Proteome of untreated domestic pig retinal explants after 24 h in organ culture (1 to 216 of 648)

Squares of pig retina with the attached retinal pigment epithelium were cut from eye bulbs and kept in culture for 24 hours. Cutting the tissue away from the optic nerve severs the ganglion cell axons, so retinal ganglion cells degenerate over that day, which makes the system a model of glaucoma-like neuronal loss. These explants are the untreated controls from a study testing whether a synthetic peptide, copied from an antibody complementarity-determining region, protects ganglion cells. Because pig protein databases are sparse, proteins were identified against both human and pig sequences, so many names are those of the human counterparts.

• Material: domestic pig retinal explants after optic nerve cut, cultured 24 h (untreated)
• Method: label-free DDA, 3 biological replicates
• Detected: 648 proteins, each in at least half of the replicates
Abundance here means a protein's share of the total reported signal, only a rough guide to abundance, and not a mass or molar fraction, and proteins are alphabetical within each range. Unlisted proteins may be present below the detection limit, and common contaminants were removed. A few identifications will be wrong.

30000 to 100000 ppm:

| Gene | Accession | Protein name |
| --- | --- | --- |
| CKB | Q29594 | Creatine kinase B-type |
| GLUL | P46410 | Glutamine synthetase |

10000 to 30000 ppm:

| Symbol | Accession | Name | Matched species |
| --- | --- | --- | --- |
| ACTG1 | P63261 | Actin, cytoplasmic 2 | Homo sapiens |
| ALDOA | P04075 | Fructose-bisphosphate aldolase A | Homo sapiens |
| CKMT1 | Q29577 | Creatine kinase U-type, mitochondrial | Sus scrofa |
| ENO1 | P06733 | Alpha-enolase | Homo sapiens |
| ENO2 | P09104 | Gamma-enolase | Homo sapiens |
| GAPDH | P00355 | Glyceraldehyde-3-phosphate dehydrogenase | Sus scrofa |
| GOT2 | P00506 | Aspartate aminotransferase, mitochondrial | Sus scrofa |
| LDHB | P00336 | L-lactate dehydrogenase B chain | Sus scrofa |
| PKM | P14618 | Pyruvate kinase PKM | Homo sapiens |
| RHO | O18766 | Rhodopsin | Sus scrofa |
| S100A1 | P23297 | Protein S100-A1 | Homo sapiens |
| SAG | P79260 | S-arrestin | Sus scrofa |
| SOD1 | P04178 | Superoxide dismutase [Cu-Zn] | Sus scrofa |
| TUBA1B | P68363 | Tubulin alpha-1B chain | Sus scrofa |
| VIM | P02543 | Vimentin | Sus scrofa |
| YWHAE | P62258 | 14-3-3 protein epsilon | Homo sapiens |

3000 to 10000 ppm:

| Gene | Accession | Protein name | Matched species |
| --- | --- | --- | --- |
| ACO2 | P16276 | Aconitate hydratase, mitochondrial | Sus scrofa |
| ACTA1 | P68137 | Actin, alpha skeletal muscle | Sus scrofa |
| ALDOC | P09972 | Fructose-bisphosphate aldolase C | Homo sapiens |
| ARR3 | Q7YS78 | Arrestin-C | Sus scrofa |
| ATP1A3 | P13637 | Sodium/potassium-transporting ATPase subunit alpha-3 | Homo sapiens |
| ATP5F1A | P80021 | ATP synthase F(1) complex subunit alpha, mitochondrial | Sus scrofa |
| ATP5F1B | P06576 | ATP synthase F(1) complex subunit beta, mitochondrial | Homo sapiens |
| ATP6V1B2 | P21281 | V-type proton ATPase subunit B, brain isoform | Homo sapiens |
| BASP1 | P80723 | Brain acid soluble protein 1 | Homo sapiens |
| CALM3/CALM2/CALM1 | P0DP25 | Calmodulin-3 | Homo sapiens |
| CFL1 | P10668 | Cofilin-1 | Sus scrofa |
| CLTC | Q00610 | Clathrin heavy chain 1 | Homo sapiens |
| DBI | P12026 | Acyl-CoA-binding protein | Sus scrofa |
| DPYSL2 | Q16555 | Dihydropyrimidinase-related protein 2 | Homo sapiens |
| EEF1A1P5/EEF1A1 | Q5VTE0 | Putative elongation factor 1-alpha-like 3 | Homo sapiens |
| GFAP | P14136 | Glial fibrillary acidic protein | Homo sapiens |
| GLUD1 | P42174 | Glutamate dehydrogenase 1, mitochondrial | Sus scrofa |
| GNAT1 | P11488 | Guanine nucleotide-binding protein G(t) subunit alpha-1 | Homo sapiens |
| GNB1 | P62873 | Guanine nucleotide-binding protein G(I)/G(S)/G(T) subunit beta-1 | Homo sapiens |
| GNGT1 | P63211 | Guanine nucleotide-binding protein G(T) subunit gamma-T1 | Homo sapiens |
| GPI | P08059 | Glucose-6-phosphate isomerase | Sus scrofa |
| GSTP1 | P80031 | Glutathione S-transferase P | Sus scrofa |
| GUK1 | P31006 | Guanylate kinase | Sus scrofa |
| HMGB1 | P09429 | High mobility group protein B1 | Sus scrofa |
| HSP90AA1 | O02705 | Heat shock protein HSP 90-alpha | Sus scrofa |
| HSPA8 | P11142 | Heat shock cognate 71 kDa protein | Homo sapiens |
| LGALS1 | Q49I35 | Galectin-1 | Sus scrofa |
| MDH1 | P11708 | Malate dehydrogenase, cytoplasmic | Sus scrofa |
| MDH2 | P00346 | Malate dehydrogenase, mitochondrial | Sus scrofa |
| NME1 | P15531 | Nucleoside diphosphate kinase A | Homo sapiens |
| P02554 | P02554 | Tubulin beta chain | Sus scrofa |
| PEBP1 | P30086 | Phosphatidylethanolamine-binding protein 1 | Homo sapiens |
| PGAM1 | P18669 | Phosphoglycerate mutase 1 | Homo sapiens |
| PGK1 | Q7SIB7 | Phosphoglycerate kinase 1 | Sus scrofa |
| PPIA | P62936 | Peptidyl-prolyl cis-trans isomerase A | Sus scrofa |
| PRDX1 | Q06830 | Peroxiredoxin-1 | Homo sapiens |
| RLBP1 | P12271 | Retinaldehyde-binding protein 1 | Homo sapiens |
| RTN4 | Q9NQC3 | Reticulon-4 | Homo sapiens |
| SAG | P10523 | S-arrestin | Homo sapiens |
| SLC25A6/SLC25A4 | P12236 | ADP/ATP translocase 3 | Sus scrofa |
| TPI1 | Q29371 | Triosephosphate isomerase | Sus scrofa |
| TUBB | Q767L7 | Tubulin beta chain | Sus scrofa |
| TUBB4B | P68371 | Tubulin beta-4B chain | Homo sapiens |
| UCHL1 | Q6SEG5 | Ubiquitin carboxyl-terminal hydrolase isozyme L1 | Sus scrofa |
| YWHAB | P31946 | 14-3-3 protein beta/alpha | Homo sapiens |
| YWHAQ | P27348 | 14-3-3 protein theta | Homo sapiens |
| YWHAZ | P63104 | 14-3-3 protein zeta/delta | Homo sapiens |

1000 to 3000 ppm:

| Symbol | Accession | Protein name | Matched species |
| --- | --- | --- | --- |
| ADD1 | P35611 | Alpha-adducin | Homo sapiens |
| AHCY | Q710C4 | Adenosylhomocysteinase | Sus scrofa |
| AIFM1 | O95831 | Apoptosis-inducing factor 1, mitochondrial | Homo sapiens |
| ALB | P08835 | Albumin | Sus scrofa |
| ALDH2 | Q2XQV4 | Aldehyde dehydrogenase, mitochondrial | Sus scrofa |
| ANP32A | P39687 | Acidic leucine-rich nuclear phosphoprotein 32 family member A | Homo sapiens |
| ATP1B1 | P05027 | Sodium/potassium-transporting ATPase subunit beta-1 | Sus scrofa |
| ATP1B2 | P14415 | Sodium/potassium-transporting ATPase subunit beta-2 | Homo sapiens |
| ATP5F1D | P30049 | ATP synthase F(1) complex subunit delta, mitochondrial | Homo sapiens |
| ATP6V1A | Q29048 | V-type proton ATPase catalytic subunit A | Sus scrofa |
| CALR | P28491 | Calreticulin | Sus scrofa |
| CANX | P27824 | Calnexin | Homo sapiens |
| CCT2 | P78371 | T-complex protein 1 subunit beta | Homo sapiens |
| CCT7 | Q99832 | T-complex protein 1 subunit eta | Homo sapiens |
| CRABP1 | P29762 | Cellular retinoic acid-binding protein 1 | Homo sapiens |
| CRMP1 | Q14194 | Dihydropyrimidinase-related protein 1 | Homo sapiens |
| CRYAB | Q7M2W6 | Alpha-crystallin B chain | Sus scrofa |
| CS | P00889 | Citrate synthase, mitochondrial | Sus scrofa |
| CYCS | P62895 | Cytochrome c | Sus scrofa |
| DDAH2 | O95865 | Putative hydrolase DDAH2 | Homo sapiens |
| FH | P10173 | Fumarate hydratase, mitochondrial | Sus scrofa |
| FKBP4 | Q02790 | Peptidyl-prolyl cis-trans isomerase FKBP4 | Homo sapiens |
| GANAB | P79403 | Neutral alpha-glucosidase AB | Sus scrofa |
| GDI1 | P31150 | Rab GDP dissociation inhibitor alpha | Homo sapiens |
| GNAO1 | P09471 | Guanine nucleotide-binding protein G(o) subunit alpha | Homo sapiens |
| GNB3 | P16520 | Guanine nucleotide-binding protein G(I)/G(S)/G(T) subunit beta-3 | Homo sapiens |
| GOT1 | P00503 | Aspartate aminotransferase, cytoplasmic | Sus scrofa |
| GPM6A | P51674 | Neuronal membrane glycoprotein M6-a | Homo sapiens |
| H1-2/H1-4/H1-3/… | P16403 | Histone H1.2 | Sus scrofa |
| H4C1 | P62805 | Histone H4 | Sus scrofa |
| HNRNPA2B1 | P22626 | Heterogeneous nuclear ribonucleoproteins A2/B1 | Homo sapiens |
| HNRNPD | Q14103 | Heterogeneous nuclear ribonucleoprotein D0 | Homo sapiens |
| HNRNPK | P61978 | Heterogeneous nuclear ribonucleoprotein K | Homo sapiens |
| HPRT1 | Q45FY6 | Hypoxanthine-guanine phosphoribosyltransferase | Sus scrofa |
| HSP90AB1 | P08238 | Heat shock protein HSP 90-beta | Homo sapiens |
| HSP90B1 | Q29092 | Endoplasmin | Sus scrofa |
| HSPA1B/HSPA1A | Q6S4N2 | Heat shock 70 kDa protein 1B | Sus scrofa |
| HSPA5 | P11021 | Endoplasmic reticulum chaperone BiP | Homo sapiens |
| HSPD1 | P10809 | 60 kDa heat shock protein, mitochondrial | Homo sapiens |
| HSPE1 | P61604 | 10 kDa heat shock protein, mitochondrial | Homo sapiens |
| IMPDH1 | P20839 | Inosine-5'-monophosphate dehydrogenase 1 | Homo sapiens |
| LDHA | P00339 | L-lactate dehydrogenase A chain | Sus scrofa |
| MAP1B | P46821 | Microtubule-associated protein 1B | Homo sapiens |
| MAP2 | P11137 | Microtubule-associated protein 2 | Homo sapiens |
| MARCKS | P29966 | Myristoylated alanine-rich C-kinase substrate | Homo sapiens |
| NCAM1 | P13591 | Neural cell adhesion molecule 1 | Homo sapiens |
| NEFM | P07197 | Neurofilament medium polypeptide | Homo sapiens |
| PA2G4 | Q9UQ80 | Proliferation-associated protein 2G4 | Homo sapiens |
| PARK7 | Q99497 | Parkinson disease protein 7 | Homo sapiens |
| PFKM | Q2HYU2 | ATP-dependent 6-phosphofructokinase, muscle type | Sus scrofa |
| PGM1 | P36871 | Phosphoglucomutase-1 | Homo sapiens |
| PPA1 | Q15181 | Inorganic pyrophosphatase | Homo sapiens |
| PPP2R1A | P54612 | Serine/threonine-protein phosphatase 2A 65 kDa regulatory subunit A alpha isoform | Sus scrofa |
| PRDX2 | P52552 | Peroxiredoxin-2 | Sus scrofa |
| PRDX3 | P30048 | Thioredoxin-dependent peroxide reductase, mitochondrial | Homo sapiens |
| PSMD11 | O00231 | 26S proteasome non-ATPase regulatory subunit 11 | Homo sapiens |
| PTMA | P06454 | Prothymosin alpha | Homo sapiens |
| PTMS | P20962 | Parathymosin | Homo sapiens |
| RAN | P62826 | GTP-binding nuclear protein Ran | Homo sapiens |
| RCVRN | P35243 | Recoverin | Homo sapiens |
| RS1 | O15537 | Retinoschisin | Homo sapiens |
| SET/SETSIP | Q01105 | Protein SET | Homo sapiens |
| SLC1A3 | P43003 | Excitatory amino acid transporter 1 | Homo sapiens |
| SLC2A1 | P20303 | Solute carrier family 2, facilitated glucose transporter member 1 | Sus scrofa |
| SNCB | Q16143 | Beta-synuclein | Homo sapiens |
| STXBP1 | P61764 | Syntaxin-binding protein 1 | Homo sapiens |
| SYT1 | P21579 | Synaptotagmin-1 | Homo sapiens |
| TALDO1 | P37837 | Transaldolase | Homo sapiens |
| TF | P02787 | Serotransferrin | Homo sapiens |
| TMSB4 | Q95274 | Thymosin beta-4 | Sus scrofa |
| TUBA1A/TUBA3D/TUBA3C/… | Q71U36 | Tubulin alpha-1A chain | Homo sapiens |
| TUBB2A | Q13885 | Tubulin beta-2A chain | Homo sapiens |
| TUBB8 | Q3ZCM7 | Tubulin beta-8 chain | Homo sapiens |
| UBA52/UBC | P63053 | Ubiquitin-ribosomal protein eL40 fusion protein | Sus scrofa |
| VAMP2 | P63027 | Vesicle-associated membrane protein 2 | Homo sapiens |
| VCP | P55072 | Transitional endoplasmic reticulum ATPase | Homo sapiens |
| YWHAG | P61981 | 14-3-3 protein gamma | Homo sapiens |
| YWHAH | Q04917 | 14-3-3 protein eta | Homo sapiens |

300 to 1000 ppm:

| Gene | Accession | Description | Organism |
| --- | --- | --- | --- |
| ABAT | P80147 | 4-aminobutyrate aminotransferase, mitochondrial | Sus scrofa |
| ACTR1A | P61163 | Alpha-centractin | Homo sapiens |
| AKR1A1 | P50578 | Aldo-keto reductase family 1 member A1 | Sus scrofa |
| APEX1 | P27695 | DNA repair nuclease/redox regulator APEX1 | Homo sapiens |
| ARF1/ARF3 | P84077 | ADP-ribosylation factor 1 | Homo sapiens |
| ARHGDIA | P52565 | Rho GDP-dissociation inhibitor 1 | Homo sapiens |
| ATP1A1 | P05023 | Sodium/potassium-transporting ATPase subunit alpha-1 | Homo sapiens |
| ATP5PO | Q2EN81 | ATP synthase peripheral stalk subunit OSCP, mitochondrial | Sus scrofa |
| ATP6V1E1 | P36543 | V-type proton ATPase subunit E 1 | Homo sapiens |
| ATP6V1H | Q9TVC1 | V-type proton ATPase subunit H | Sus scrofa |
| CADM1 | Q9BY67 | Cell adhesion molecule 1 | Homo sapiens |
| CADM2 | Q8N3J6 | Cell adhesion molecule 2 | Homo sapiens |
| CALB2 | P22676 | Calretinin | Homo sapiens |
| CAMK2D | Q95266 | Calcium/calmodulin-dependent protein kinase type II subunit delta | Sus scrofa |
| CCT3 | P49368 | T-complex protein 1 subunit gamma | Homo sapiens |
| CCT4 | P50991 | T-complex protein 1 subunit delta | Homo sapiens |
| CCT5 | P48643 | T-complex protein 1 subunit epsilon | Homo sapiens |
| CCT6A | P40227 | T-complex protein 1 subunit zeta | Homo sapiens |
| CCT8 | P50990 | T-complex protein 1 subunit theta | Homo sapiens |
| COMT | Q99028 | Catechol O-methyltransferase | Sus scrofa |
| CTSD | P00795 | Cathepsin D | Sus scrofa |
| DDX17 | Q92841 | Probable ATP-dependent RNA helicase DDX17 | Homo sapiens |
| DLD | P09623 | Dihydrolipoyl dehydrogenase, mitochondrial | Sus scrofa |
| DYNLL2/DYNLL1 | Q96FJ2 | Dynein light chain 2, cytoplasmic | Homo sapiens |
| EEF1A2 | Q05639 | Elongation factor 1-alpha 2 | Homo sapiens |
| EEF1B2 | P24534 | Elongation factor 1-beta | Homo sapiens |
| EPB41L2 | O43491 | Band 4.1-like protein 2 | Homo sapiens |
| GLO1 | Q04760 | Lactoylglutathione lyase | Homo sapiens |
| GNG2 | P59768 | Guanine nucleotide-binding protein G(I)/G(S)/G(O) subunit gamma-2 | Homo sapiens |
| GPX4 | P36968 | Phospholipid hydroperoxide glutathione peroxidase | Sus scrofa |
| HDGF | P51858 | Hepatoma-derived growth factor | Homo sapiens |
| HINT1 | P49773 | Adenosine 5'-monophosphoramidase HINT1 | Homo sapiens |
| HK1 | P19367 | Hexokinase-1 | Homo sapiens |
| HNRNPH1/HNRNPH2 | P31943 | Heterogeneous nuclear ribonucleoprotein H | Homo sapiens |
| HSPA4 | P34932 | Heat shock 70 kDa protein 4 | Homo sapiens |
| HSPA9 | P38646 | Stress-70 protein, mitochondrial | Homo sapiens |
| IDH2 | P33198 | Isocitrate dehydrogenase [NADP], mitochondrial | Sus scrofa |
| IDH3A | P50213 | Isocitrate dehydrogenase [NAD] subunit alpha, mitochondrial | Homo sapiens |
| KHSRP | Q92945 | Far upstream element-binding protein 2 | Homo sapiens |
| NEFL | P07196 | Neurofilament light polypeptide | Homo sapiens |
| PACSIN1 | Q9BY11 | Protein kinase C and casein kinase substrate in neurons protein 1 | Homo sapiens |
| PCBP2 | Q15366 | Poly(rC)-binding protein 2 | Homo sapiens |
| PDHA1 | P29804 | Pyruvate dehydrogenase E1 component subunit alpha, somatic form, mitochondrial | Sus scrofa |
| PDIA3 | P30101 | Protein disulfide-isomerase A3 | Homo sapiens |
| PEA15 | Q15121 | Astrocytic phosphoprotein PEA-15 | Homo sapiens |
| PFN2 | P35080 | Profilin-2 | Homo sapiens |
| PGD | P14332 | 6-phosphogluconate dehydrogenase, decarboxylating | Sus scrofa |
| PRDX5 | P30044 | Peroxiredoxin-5, mitochondrial | Homo sapiens |
| PRDX6 | Q9TSX9 | Peroxiredoxin-6 | Sus scrofa |
| RAB14 | Q52NJ6 | Ras-related protein Rab-14 | Sus scrofa |
| RAB3A | P20336 | Ras-related protein Rab-3A | Sus scrofa |
| RCN1 | Q15293 | Reticulocalbin-1 | Homo sapiens |
| SFPQ | P23246 | Splicing factor, proline- and glutamine-rich | Homo sapiens |
| SH3GL2 | Q99962 | Endophilin-A1 | Homo sapiens |
| SLC25A5 | P05141 | ADP/ATP translocase 2 | Homo sapiens |
| SNAP25 | P60880 | Synaptosomal-associated protein 25 | Homo sapiens |
| SPTAN1 | Q13813 | Spectrin alpha chain, non-erythrocytic 1 | Homo sapiens |
| SPTBN1 | Q01082 | Spectrin beta chain, non-erythrocytic 1 | Homo sapiens |
| ST13/ST13P5/ST13P4 | P50502 | Hsc70-interacting protein | Homo sapiens |
| STX3 | Q13277 | Syntaxin-3 | Homo sapiens |
| SUCLA2 | O97580 | Succinate--CoA ligase [ADP-forming] subunit beta, mitochondrial | Sus scrofa |
| SUCLG1 | O19069 | Succinate--CoA ligase [ADP/GDP-forming] subunit alpha, mitochondrial | Sus scrofa |
| SUMO2/SUMO4 | P61958 | Small ubiquitin-related modifier 2 | Sus scrofa |
| TCP1 | P17987 | T-complex protein 1 subunit alpha | Homo sapiens |
| TKT | P29401 | Transketolase | Homo sapiens |
| TPM4 | P67937 | Tropomyosin alpha-4 chain | Sus scrofa |
| TUBA4A | P68366 | Tubulin alpha-4A chain | Homo sapiens |
| TUBB3 | Q13509 | Tubulin beta-3 chain | Homo sapiens |
| UBA1 | P22314 | Ubiquitin-like modifier-activating enzyme 1 | Homo sapiens |
| UBE2N | P61088 | Ubiquitin-conjugating enzyme E2 N | Homo sapiens |
| UBE2V1 | Q13404 | Ubiquitin-conjugating enzyme E2 variant 1 | Homo sapiens |
| UGGT1 | Q9NYU2 | UDP-glucose:glycoprotein glucosyltransferase 1 | Homo sapiens |
| WDR1 | O75083 | WD repeat-containing protein 1 | Homo sapiens |

Photoreceptor proteins stand out, including rhodopsin, S-arrestin, cone arrestin-C, the rod transducin gamma subunit and peripherin-2. Müller glia are represented by glutamine synthetase, retinaldehyde-binding protein 1, GFAP and the glutamate transporter SLC1A3.